# TRMT112 (Multifunctional methyltransferase subunit TRM112-like protein) in Homo sapiens (entries 1 to 276 of 829)

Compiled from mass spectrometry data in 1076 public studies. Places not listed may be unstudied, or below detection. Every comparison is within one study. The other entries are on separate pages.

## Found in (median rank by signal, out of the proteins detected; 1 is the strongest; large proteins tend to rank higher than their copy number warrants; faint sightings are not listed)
amniotic fluid cells — no. 46 of 2700 (1 study)
frontal lobe — no. 51 of 3000 (1 study)
jejunal enteroids — no. 130 of 6700 (1 study)
OMM2.5 cells — no. 150 of 3400 (1 study)
MDA-MB-436 cells — no. 140 of 1600 (1 study)
pancreatic ductal adenocarcinoma cells — no. 150 of 1400 (1 study)
SUIT-2 cells — no. 190 of 2100 (1 study)
1321N1 cells — no. 600 of 11000 (1 study)
OECM-1 cells — no. 480 of 6700 (1 study)
SK-N-BE(2)-C cells — no. 430 of 4700 (1 study)
colon cancer cells — no. 500 of 6100 (1 study)
MD55A3 cells — no. 600 of 7700 (1 study)
CFPAC-1 cells — no. 340 of 2100 (1 study)
CHME3 cells — no. 460 of 3800 (1 study)
SK-BR-3 cells — no. 580 of 5600 (3 studies, 560 to 3600)
HAP1 cells — no. 700 of 7000 (12 studies, middle half 580 to 2400)
IMR-90 cells — no. 750 of 7500 (1 study)
SK-MEL-2 cells — no. 710 of 6600 (1 study)
Ishikawa cells — no. 560 of 3900 (1 study)
VL-17A cells — no. 690 of 6100 (1 study)
NCI-H838 cells — no. 500 of 3100 (1 study)
pluripotent stem cells — no. 680 of 5600 (1 study)
teratoma — no. 540 of 3400 (1 study)
SQ20B cells — no. 530 of 3200 (1 study)
QBI-293 cells — no. 790 of 7000 (1 study)
KM12 cells — no. 780 of 6700 (1 study)
iPSC-derived midbrain progenitor cells — no. 780 of 6700 (1 study)
ES-2 cells — no. 680 of 4800 (1 study)
brain organoids (Homo sapiens with Oropouche virus) — no. 710 of 5200 (1 study)
LUHMES cells — no. 680 of 4700 (2 studies, 390 to 960)
IMR-32 cells — no. 560 of 3200 (1 study)
BT40 cells — no. 680 of 4600 (1 study)
naive T cells — no. 740 of 5400 (1 study)
LPS141 cells — no. 830 of 6600 (1 study)
SW1463 cells — no. 950 of 8600 (1 study)
MDA-MB-415 cells — no. 650 of 4000 (1 study)
A431 cells — no. 810 of 6200 (4 studies, 530 to 2000)
HEK293 Flp-In cells — no. 960 of 8400 (1 study)
NCI-H660 cells — no. 1000 of 9500 (1 study)
LP-1 cells — no. 940 of 8100 (1 study)
Flp-In 293 cells — no. 920 of 7700 (1 study)
HMEC-1 cells — no. 610 of 3300 (1 study)
LS180 cells — no. 1100 of 11000 (1 study)
H1299 cells — no. 920 of 7300 (3 studies, 330 to 1400)
IGROV1 cells — no. 780 of 5200 (1 study)
JSQ-3 cells — no. 620 of 3300 (1 study)
memory T cells — no. 820 of 5500 (1 study)
BeWo b30 cells — no. 700 of 4000 (1 study)
OPM-2 cells — no. 1000 of 8100 (1 study)
LM3 cells — no. 820 of 5300 (1 study)
A2780 cells — no. 890 of 6100 (4 studies, 450 to 1100)
MO3.13 cells — no. 510 of 2000 (3 studies, 310 to 990)
NT2-D1 cells — no. 800 of 4800 (1 study)
Ramos cells — no. 770 of 4500 (5 studies, 540 to 2800)
HEK293A cells — no. 770 of 4400 (1 study)
VCaP cells — no. 930 of 6300 (2 studies, 870 to 990)
epithelial cells — no. 630 of 2900 (1 study)
H441 cells — no. 1000 of 7700 (2 studies, 770 to 1300)
Panc-1 cells — no. 920 of 5900 (7 studies, 210 to 1700)
H460 cells — no. 840 of 4800 (2 studies, 780 to 900)
2102Ep cells — no. 690 of 3200 (1 study)
hESC-derived organoids — no. 1000 of 7200 (1 study)
EA.hy926 cells — no. 1100 of 7900 (2 studies)
NCI-H292 cells — no. 560 of 2000 (1 study)
SK-MEL-239 cells — no. 850 of 4700 (1 study)
mobilized peripheral blood CD34+ cells — no. 1100 of 8300 (1 study)
OVSAHO cells — no. 880 of 5000 (1 study)
U-87 MG cells — no. 1100 of 7400 (3 studies, 1100 to 1300)
MM.1S cells — no. 950 of 5600 (8 studies, middle half 730 to 1700)
HD-MB03 cells — no. 830 of 4300 (2 studies, 570 to 1100)
EBC-1 cells — no. 890 of 5000 (2 studies, 750 to 1000)
PSN1 cells — no. 1200 of 8900 (1 study)
leukemic stem/progenitor cells — no. 1100 of 7800 (1 study)
Jurkat cells — no. 1000 of 6300 (16 studies, middle half 710 to 1700)
A549-ACE2 cells (Homo sapiens with Severe acute respiratory syndrome-related coronavirus) — no. 980 of 5700 (1 study)
Merkel cell carcinoma xenograft tumor (Homo sapiens with Mus musculus) — no. 1300 of 11000 (1 study)
ChiPS4 cells — no. 810 of 3900 (1 study)
Ewing sarcoma cells — no. 1100 of 7300 (1 study)
jejunal mucosa — no. 1100 of 6400 (1 study)
OV81.2 cells — no. 1100 of 7200 (1 study)
SCC61 cells — no. 760 of 3300 (1 study)
NIH:OVCAR-3 cells — no. 940 of 4900 (1 study)
LS174T cells — no. 920 of 4700 (2 studies, 890 to 950)
CHLA-266 cells — no. 700 of 2700 (1 study)
A549-ACE2 cells (Homo sapiens with Severe acute respiratory syndrome coronavirus 2) — no. 990 of 5400 (2 studies, 960 to 1000)
telencephalic organoids — no. 1000 of 5900 (1 study)
neural stem cells — no. 1200 of 8400 (2 studies, 1100 to 1400)
HEK293T cells — no. 1000 of 5400 (42 studies, middle half 790 to 1700)
A549-ACE2 cells — no. 1000 of 5400 (2 studies, 920 to 1100)
stem cell-derived islets — no. 940 of 4700 (1 study)
LNCaP cells — no. 1100 of 6100 (6 studies, 85 to 2400)
kidney endothelial cells — no. 1300 of 8500 (1 study)
diffuse intrinsic pontine glioma cells — no. 710 of 2600 (1 study)
glioblastoma cells — no. 1100 of 6400 (5 studies, 770 to 4800)
brain endothelial cells — no. 1300 of 8500 (1 study)
NT2 cells — no. 1100 of 6100 (2 studies, 330 to 1900)
lymphoma cell lines — no. 1400 of 9100 (1 study)
triple-negative breast cancer cells — no. 680 of 2300 (1 study)
HUVEC-CS cells — no. 1100 of 5900 (1 study)
SaOS-2 cells — no. 1100 of 5400 (2 studies, 880 to 1300)
CD4+ T cells — no. 1300 of 7700 (3 studies, 1200 to 1800)
lung endothelial cells — no. 1400 of 8500 (1 study)
BE(2)-C cells — no. 1100 of 5400 (2 studies, 540 to 1700)
SUP-T1 cells — no. 780 of 2700 (2 studies, 580 to 970)
HCC1937 cells — no. 960 of 4100 (1 study)
iPSC-derived cardiomyocyte differentiation culture — no. 990 of 4400 (1 study)
aortic endothelial cells — no. 1400 of 8600 (1 study)
prostate cancer cells — no. 1300 of 7100 (3 studies, 680 to 3400)
neural progenitor cells — no. 1200 of 6500 (4 studies, 1100 to 2100)
cholangiocytes — no. 1300 of 7500 (1 study)
OCI-AML3 cells — no. 1000 of 4300 (3 studies, 35 to 1600)
N/TERT keratinocytes — no. 1100 of 4700 (1 study)
skin organoid epidermis — no. 1300 of 7100 (1 study)
intrahepatic cholangiocarcinoma cell lines — no. 800 of 2700 (1 study)
LN-18 cells — no. 740 of 2300 (1 study)
HCT-15 cells — no. 1200 of 5900 (2 studies, 130 to 2300)
CaOV3 cells — no. 1100 of 5000 (1 study)
HL-60 cells — no. 1200 of 5400 (5 studies, 960 to 2800)
PLB-985 cells — no. 1200 of 5900 (1 study)
PANC-1 and stellate cell co-culture — no. 750 of 2200 (1 study)
MCF-7 cells — no. 1100 of 4600 (31 studies, middle half 780 to 1600)
EGI-1 cells — no. 1200 of 5800 (1 study)
AMO-1 cells — no. 1000 of 3900 (2 studies, 810 to 1200)
SUM159PT cells — no. 1200 of 5400 (4 studies, 450 to 3700)
A375R cells — no. 1200 of 5600 (1 study)
cultured cancer cells — no. 1500 of 8300 (1 study)
CD34+ hematopoietic stem/progenitor cells — no. 1400 of 7000 (1 study)
HMy2.C1R cells — no. 1400 of 7700 (1 study)
HEL cells — no. 1200 of 5500 (1 study)
SK-N-BE(2) cells — no. 1300 of 6600 (2 studies, 590 to 2100)
intestine — no. 840 of 2600 (1 study)
A549 cells — no. 1300 of 6300 (27 studies, middle half 830 to 2100)
A375 cells — no. 1200 of 5600 (14 studies, middle half 1000 to 1500)
OVCAR-8 cells — no. 1300 of 6000 (3 studies, 1100 to 1400)
HPB-ALL cells — no. 960 of 3200 (1 study)
KARPAS-45 cells — no. 980 of 3400 (1 study)
MelJuSo cells — no. 1200 of 5000 (2 studies, 980 to 1400)
NCI-H2030 cells — no. 1300 of 5600 (2 studies, 1100 to 1500)
liver endothelial cells — no. 1600 of 8400 (1 study)
JeKo-1 cells — no. 1300 of 5500 (1 study)
HSMM-C3 cells — no. 1100 of 4100 (1 study)
iPSC-derived midbrain dopaminergic neurons — no. 1400 of 6800 (2 studies, 1300 to 1500)
HEK293 cells — no. 1300 of 5900 (46 studies, middle half 940 to 1900)
medial ganglionic eminence — no. 480 of 760 (1 study)
RD cells — no. 1500 of 7700 (2 studies, 1400 to 1700)
H1975 cells — no. 960 of 3000 (1 study)
KGN cells — no. 1100 of 4100 (3 studies, 1100 to 1800)
SKOV3-IP1 cells — no. 1400 of 6300 (1 study)
MIA PaCa-2 cells — no. 1300 of 5200 (12 studies, middle half 1000 to 2900)
Huh7 cells — no. 1500 of 6800 (12 studies, middle half 1200 to 2200)
SK-MEL-147 cells — no. 1600 of 8000 (1 study)
CCRF-CEM cells — no. 1100 of 3600 (1 study)
ML-2 cells — no. 1400 of 5800 (1 study)
PC-3 cells — no. 1400 of 6600 (8 studies, middle half 1200 to 2200)
UM-UC-3 cells — no. 1100 of 4100 (2 studies, 930 to 1400)
143B cells — no. 1200 of 4500 (1 study)
SW48 cells — no. 1000 of 3400 (1 study)
HMC3 cells — no. 1600 of 8100 (2 studies, 1400 to 1800)
embryonic stem cells — no. 1500 of 7100 (6 studies, 470 to 3300)
astrocytes — no. 1100 of 4000 (3 studies, 900 to 3500)
iPSC-derived macrophages — no. 1500 of 6400 (2 studies, 1200 to 1700)
SW620 cells — no. 1300 of 5000 (6 studies, 840 to 4400)
iPSC-derived cardiomyocytes — no. 1400 of 6100 (6 studies, 870 to 1700)
DLD-1 cells — no. 1100 of 3800 (9 studies, middle half 840 to 1600)
Caki-1 cells — no. 860 of 2200 (3 studies, 820 to 990)
SW480 cells — no. 1400 of 6100 (8 studies, middle half 1200 to 1700)
K562 cells — no. 1400 of 5900 (20 studies, middle half 860 to 2600)
HSB-2 cells — no. 1100 of 3300 (1 study)
blood outgrowth endothelial cells — no. 1700 of 8300 (1 study)
ACHN cells — no. 1100 of 3400 (1 study)
H4 cells — no. 1300 of 5100 (1 study)
lateral ganglionic eminence — no. 510 of 770 (1 study)
BLM cells — no. 1600 of 7700 (1 study)
C1R cells — no. 880 of 2200 (1 study)
SeAx cells — no. 1100 of 3500 (1 study)
KURAMOCHI cells — no. 1300 of 5100 (1 study)
RPMI-8226 cells — no. 1300 of 4900 (3 studies, 560 to 2000)
OVCAR-3 cells — no. 1600 of 7300 (3 studies, 1000 to 3200)
DAOY cells — no. 1400 of 5900 (2 studies, 1200 to 1700)
cardiac endothelial cells — no. 1700 of 8400 (1 study)
U251 cells — no. 1400 of 5400 (3 studies, 1100 to 1600)
SU-DIPGXIII cells — no. 960 of 2600 (1 study)
PEER cells — no. 1100 of 3400 (1 study)
dorsal subventricular zone — no. 530 of 770 (1 study)
H9 embryonic stem cells — no. 1300 of 4600 (1 study)
LS1034 cells — no. 1700 of 7900 (1 study)
WM-266-4 cells — no. 950 of 2500 (1 study)
Huh7 xenograft tumor (Homo sapiens with Mus musculus) — no. 1300 of 4400 (1 study)
A549 cells (Homo sapiens with Influenza A virus) — no. 1600 of 7100 (4 studies, 850 to 4800)
RPE1 cells — no. 1200 of 3800 (4 studies, 970 to 3000)
SH-SY5Y cells — no. 1600 of 7100 (14 studies, middle half 960 to 2600)
KMS-34 cells — no. 1300 of 4700 (1 study)
coronary artery endothelial cells — no. 1300 of 4800 (2 studies, 880 to 1800)
RKO cells — no. 1500 of 5600 (8 studies, middle half 1100 to 3200)
NCI-H23 cells — no. 1400 of 5400 (2 studies, 380 to 2500)
H1792 cells — no. 1100 of 2900 (1 study)
HEK293T cells (Homo sapiens with Human immunodeficiency virus 1) — no. 590 of 890 (1 study)
Hs 766T cells — no. 960 of 2400 (2 studies, 210 to 1700)
HEK293T cells (Homo sapiens with Severe acute respiratory syndrome coronavirus 2) — no. 1400 of 5200 (1 study)
WM239A cells — no. 1700 of 7200 (1 study)
KG-1 cells — no. 1500 of 6000 (1 study)
SK-OV-3 cells — no. 1100 of 2900 (5 studies, 350 to 1900)
U2OS cells — no. 1500 of 5400 (17 studies, middle half 1200 to 2600)
HGEK-16 gingival keratinocytes (Homo sapiens with Aggregatibacter aphrophilus with Aggregatibacter actinomycetemcomitans) — no. 1200 of 3300 (1 study)
H1688 cells — no. 930 of 2200 (1 study)
induced regulatory T cells — no. 1200 of 3500 (1 study)
SKM-1 cells — no. 1600 of 6000 (1 study)
cerebellar white matter — no. 600 of 890 (1 study)
HT-29 cells — no. 1700 of 7100 (6 studies, 720 to 3600)
SK-N-SH cells (Homo sapiens with Severe acute respiratory syndrome coronavirus 2) — no. 1400 of 4600 (1 study)
P12-ICHIKAWA cells — no. 1200 of 3300 (1 study)
22Rv1 cells — no. 1500 of 5100 (8 studies, middle half 990 to 2100)
H4 neuroglioma cells — no. 1200 of 3500 (1 study)
double-positive cells — no. 1500 of 5800 (1 study)
Caki-2 cells — no. 1200 of 3300 (1 study)
HPAC cells — no. 1300 of 4100 (2 studies, 250 to 2300)
A1847 cells — no. 1400 of 4400 (1 study)
THP-1 cells — no. 1500 of 5100 (13 studies, middle half 1300 to 1900)
T-REx-293 cells — no. 1700 of 7100 (2 studies, 1300 to 2100)
renal proximal tubular epithelial cells (Homo sapiens with BK polyomavirus) — no. 1600 of 6400 (1 study)
RPTEC/TERT1 cells — no. 1100 of 2700 (1 study)
MNT-1 cells — no. 1600 of 5800 (2 studies, 710 to 2400)
renal proximal tubular epithelial cells — no. 1600 of 6400 (1 study)
RS4;11 cells — no. 1600 of 5800 (1 study)
induced pluripotent stem cells — no. 1800 of 7200 (19 studies, middle half 1200 to 1900)
tonsil — no. 1500 of 5000 (1 study)
pancreatic ductal adenocarcinoma xenograft (Homo sapiens with Mus musculus) — no. 1100 of 2800 (1 study)
Mono-Mac-6 cells — no. 1600 of 6000 (1 study)
NB4 cells — no. 1400 of 4900 (2 studies, 1300 to 1600)
NCI-H1650 cells — no. 1200 of 3300 (1 study)
activated CD4+ T cells — no. 1200 of 3400 (1 study)
LOUCY cells — no. 1300 of 3600 (1 study)
HCT116 cells — no. 1500 of 5100 (34 studies, middle half 890 to 1900)
brainstem organoids — no. 1100 of 3000 (1 study)
HaCaT cells — no. 1200 of 3200 (8 studies, middle half 660 to 1700)
H292 cells — no. 860 of 1700 (1 study)
mesenchymal stem cells — no. 1700 of 6800 (3 studies, 1300 to 4200)
enteroids — no. 1700 of 6300 (1 study)
CD8+ T cells — no. 1100 of 2800 (2 studies, 820 to 1400)
MOLT-16 cells — no. 1200 of 3400 (1 study)
HGEK-16 gingival keratinocytes (Homo sapiens with Aggregatibacter aphrophilus) — no. 1200 of 3300 (1 study)
OE33 cells — no. 1400 of 4600 (2 studies, 600 to 2300)
LN-229 cells — no. 1100 of 2900 (1 study)
EOL-1 cells — no. 1600 of 5900 (1 study)
patient-derived glioblastoma cells — no. 1400 of 4100 (1 study)
A549 cells (Homo sapiens with Severe acute respiratory syndrome coronavirus 2) — no. 1400 of 4100 (4 studies, 730 to 2300)
melanoma — no. 1800 of 7300 (3 studies, 840 to 2900)
SK-N-SH cells — no. 1200 of 3300 (1 study)
dermal fibroblasts — no. 1600 of 5700 (8 studies, middle half 1400 to 3300)
HBEC3-KT cells — no. 1500 of 4600 (1 study)
KG-1a cells — no. 1700 of 6000 (1 study)
451Lu cells — no. 1400 of 4000 (1 study)
Kasumi-1 cells — no. 1500 of 4500 (3 studies, 1100 to 1900)
UMRC-2 cells — no. 1100 of 2400 (1 study)
melanoma tumor — no. 1100 of 2700 (1 study)
ALL-SIL cells — no. 1300 of 3300 (1 study)
HT-1080 cells — no. 1800 of 6600 (4 studies, 740 to 3000)
GAMG cells — no. 1800 of 7000 (2 studies, 1000 to 2600)
prostate tumor orthograft (Homo sapiens with Mus musculus) — no. 1200 of 3000 (1 study)
pancreatic cancer cell lines — no. 1300 of 3500 (1 study)
jejunal enterocytes — no. 1700 of 6200 (1 study)
HGEK-16 gingival keratinocytes — no. 1200 of 3100 (1 study)
RH36 cells — no. 1400 of 4300 (1 study)
Huh7 cells (Homo sapiens with Poliovirus) — no. 940 of 1800 (1 study)
articular chondrocytes — no. 1900 of 7200 (1 study)
DU145 cells — no. 1800 of 6200 (2 studies, 830 to 2700)
C-33 A cells — no. 820 of 1400 (1 study)
pluripotent stem cell-derived neurons — no. 1400 of 4100 (1 study)
low-grade serous ovarian carcinoma cell lines — no. 1600 of 5500 (1 study)
hTERT RPE-1 cells — no. 1900 of 7100 (3 studies, 1100 to 3400)
endothelial colony forming cells — no. 2000 of 8300 (1 study)
hepatic progenitor cells — no. 1300 of 3400 (1 study)
A549 cells (Homo sapiens with Human adenovirus C serotype 5) — no. 1700 of 5600 (1 study)
ovarian tumor — no. 1900 of 7300 (3 studies, 1400 to 3400)
bone marrow mesenchymal progenitor cells — no. 1300 of 3500 (1 study)
COR-L24 cells — no. 2100 of 8500 (1 study)